## Aedes aegypti 5563686, 40S ribosomal protein S21 [Q1HR25]

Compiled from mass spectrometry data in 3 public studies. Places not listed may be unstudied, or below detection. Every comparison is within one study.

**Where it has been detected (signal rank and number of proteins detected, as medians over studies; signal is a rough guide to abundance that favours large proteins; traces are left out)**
Aag-2 cells  no. 93 of 1400 (1 study)
Aag-2 cells (Aedes aegypti with Chikungunya virus)  no. 110 of 1300 (1 study)
embryo (Aedes aegypti with Wolbachia pipientis)  no. 460 of 1000 (1 study)
larva  no. 520 of 860 (1 study)
testis (Aedes aegypti with Wolbachia pipientis)  no. 1100 of 2400 (1 study)